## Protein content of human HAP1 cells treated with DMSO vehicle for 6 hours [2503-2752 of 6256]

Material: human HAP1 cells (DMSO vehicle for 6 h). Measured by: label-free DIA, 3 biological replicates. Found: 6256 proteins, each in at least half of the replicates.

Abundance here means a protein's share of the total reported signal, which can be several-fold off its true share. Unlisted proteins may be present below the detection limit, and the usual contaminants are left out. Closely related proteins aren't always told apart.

Gene	Accession	Amount (ppm)
PLD2	O14939	54
UNC45A	Q9H3U1	54
TUBGCP4	Q9UGJ1	54
SNX17	Q15036	54
SAP130	Q9H0E3	54
SMYD5	Q6GMV2	54
NDUFA7	O95182	54
WDR44	Q5JSH3	54
ELP2	Q6IA86	54
METAP2	P50579	54
NDUFA6	P56556	54
KNTC1	P50748	54
PPIL4	Q8WUA2	54
PTPN1	P18031	54
NSA2	O95478	54
ABCD3	P28288	54
PWP1	Q13610	54
SHPK	Q9UHJ6	54
NCOA5	Q9HCD5	54
SLC38A1	Q9H2H9	54
MAGED1	Q9Y5V3	54
GCLM	P48507	54
CHMP2B	Q9UQN3	54
AFG2A	Q8NB90	54
ERI3	O43414	54
ZPR1	O75312	53
OSBPL9	Q96SU4	53
CDC23	Q9UJX2	53
KRT18	P05783	53
MT-ND4	P03905	53
USP24	Q9UPU5	53
CD2AP	Q9Y5K6	53
PCM1	Q15154	53
ATOX1	O00244	53
PFDN4	Q9NQP4	53
SDF4	Q9BRK5	53
RAB3GAP1	Q15042	53
FNTA	P49354	53
EIF4E2	O60573	53
S100A13	Q99584	53
NFS1	Q9Y697	53
BRD3	Q15059	53
PCYOX1	Q9UHG3	53
SRXN1	Q9BYN0	53
IVNS1ABP	Q9Y6Y0	53
USP13	Q92995	53
EMC4	Q5J8M3	53
RSRC2	Q7L4I2	53
PTGR1	Q14914	53
ATAD3C/ATAD3B	Q5T2N8	53
STOM	P27105	53
LIN7C	Q9NUP9	53
SCO1	O75880	53
HMGA2	P52926	53
ARIH2	O95376	53
TRMT11	Q7Z4G4	52
NAPG	Q99747	52
HIBADH	P31937	52
THEM6	Q8WUY1	52
UNG	P13051	52
FAM136A	Q96C01	52
PML	P29590	52
DBI	P07108	52
UBP1	Q9NZI7	52
LYPLAL1	Q5VWZ2	52
AK4	P27144	52
FIS1	Q9Y3D6	52
MT-ND1	P03886	52
TMX4	Q9H1E5	52
GBF1	Q92538	52
TP53	P04637	52
PLCB3	Q01970	52
RBM33	Q96EV2	52
METTL5	Q9NRN9	52
CNOT3	O75175	52
ZFR	Q96KR1	52
SORBS3	O60504	52
CDIPT	O14735	52
SUPT4H1	P63272	52
TPX2	Q9ULW0	52
PTBP3	O95758	52
LEO1	Q8WVC0	51
RTF2	Q9BY42	51
ANO10	Q9NW15	51
NR2C2AP	Q86WQ0	51
PTER	Q96BW5	51
ZNF598	Q86UK7	51
GNL2	Q13823	51
BAIAP2	Q9UQB8	51
FAM3C	Q92520	51
SEC23B	Q15437	51
BUD23	O43709	51
PLBD2	Q8NHP8	51
ARHGEF12	Q9NZN5	51
PMM2	O15305	51
FKBP9	O95302	51
AGTRAP	Q6RW13	51
CCNA2	P20248	51
DCTN4	Q9UJW0	51
RHOG	P84095	51
ABCF3	Q9NUQ8	51
ZMYM3	Q14202	51
NUFIP2	Q7Z417	51
MMAB	Q96EY8	51
PAAF1	Q9BRP4	51
NELFCD	Q8IXH7	51
APPL1	Q9UKG1	51
TBL1Y/TBL1XR1/TBL1X	Q9BQ87	51
CHMP4A	Q9BY43	51
EMC8	O43402	51
POLE	Q07864	51
IRGQ	Q8WZA9	51
HS2ST1	Q7LGA3	51
ZNF638	Q14966	51
TMSB10	P63313	51
TRMT6	Q9UJA5	51
ITPK1	Q13572	51
NUCB1	Q02818	50
DNAJC11	Q9NVH1	50
ARID2	Q68CP9	50
PFDN5	Q99471	50
PRIM2	P49643	50
CHEK2	O96017	50
SKA3	Q8IX90	50
EPHA2	P29317	50
NPTN	Q9Y639	50
CCNH	P51946	50
TBC1D15	Q8TC07	50
SAAL1	Q96ER3	50
CDCA8	Q53HL2	50
ZC3H14	Q6PJT7	50
PRUNE1	Q86TP1	50
JMJD6	Q6NYC1	50
GNL3L	Q9NVN8	50
DNAJC13	O75165	50
CASP6	P55212	50
HYPK	Q9NX55	50
SCARB2	Q14108	50
RETSAT	Q6NUM9	50
SLC25A17	O43808	50
DAG1	Q14118	50
PPM1A	P35813	50
GTF2E2	P29084	50
ARL6IP4	Q66PJ3	50
WDR5	P61964	50
TMEM214	Q6NUQ4	50
DNPEP	Q9ULA0	50
SDHC	Q99643	50
BROX	Q5VW32	50
WDR11	Q9BZH6	50
DERL1	Q9BUN8	50
MBOAT7	Q96N66	50
ILVBL	A1L0T0	50
PRC1	O43663	50
DPF2	Q92785	50
SLC7A3	Q8WY07	50
CDK5RAP3	Q96JB5	50
BIRC6	Q9NR09	50
ANAPC7	Q9UJX3	50
NCS1	P62166	49
ALKBH5	Q6P6C2	49
UTP6	Q9NYH9	49
POGZ	Q7Z3K3	49
VPS45	Q9NRW7	49
SNTB2	Q13425	49
UNC119B/UNC119	A6NIH7	49
ROCK2	O75116	49
ORC4	O43929	49
AFG2B	Q9BVQ7	49
NEMF	O60524	49
THUMPD3	Q9BV44	49
MGAT2	Q10469	49
CWC27	Q6UX04	49
DDX56	Q9NY93	49
WDR70	Q9NW82	49
TFIP11	Q9UBB9	49
LIG3	P49916	49
NUDCD3	Q8IVD9	49
WBP2	Q969T9	49
ATAD2	Q6PL18	49
CERS2	Q96G23	49
ATP6V0D1	P61421	49
GTSF1	Q8WW33	49
BCORL1	Q5H9F3	49
CAND2	O75155	49
C9orf78	Q9NZ63	49
NLE1	Q9NVX2	49
CUL5	Q93034	49
DDX52	Q9Y2R4	49
PAXBP1	Q9Y5B6	49
GTF3C5	Q9Y5Q8	49
MRPS33	Q9Y291	48
TMEM11	P17152	48
DBNL	Q9UJU6	48
NAA20	P61599	48
MRPL41	Q8IXM3	48
TRIP10	Q15642	48
RABGGTB	P53611	48
RABGGTA	Q92696	48
RACGAP1	Q9H0H5	48
MORF4L1	Q9UBU8	48
NFYB	P25208	48
BNIP1	Q12981	48
KATNA1	O75449	48
CSTF2T	Q9H0L4	48
RAB11FIP1	Q6WKZ4	48
SPAG9	O60271	48
CHID1	Q9BWS9	48
POLA2	Q14181	48
PI4KA	P42356	48
TMED4	Q7Z7H5	48
NOP9	Q86U38	48
FAHD2A	Q96GK7	48
VPS33A	Q96AX1	48
MRPS15	P82914	48
CCDC25	Q86WR0	48
GEMIN2	O14893	48
MRPL34	Q9BQ48	48
GNE	Q9Y223	48
GPHN	Q9NQX3	48
SFSWAP	Q12872	48
MTMR1	Q13613	48
DCK	P27707	48
ADGB	Q8N7X0	48
LRCH4	O75427	48
GPT2	Q8TD30	48
RPUSD2	Q8IZ73	48
WDR6	Q9NNW5	48
ERG28	Q9UKR5	48
GADD45GIP1	Q8TAE8	48
SHMT1	P34896	48
PDPR	Q8NCN5	48
TRMT61A	Q96FX7	47
STRN3	Q13033	47
CCDC12	Q8WUD4	47
DHX38	Q92620	47
DGUOK	Q16854	47
PAM16	Q9Y3D7	47
SYNJ2BP	P57105	47
SMAP2	Q8WU79	47
MRPL53	Q96EL3	47
CCDC51	Q96ER9	47
METTL16	Q86W50	47
MRPS18A	Q9NVS2	47
PI4K2A	Q9BTU6	47
MSI2	Q96DH6	47
SETD3	Q86TU7	47
TAMM41	Q96BW9	47
SMARCD1	Q96GM5	47
SUN1	O94901	47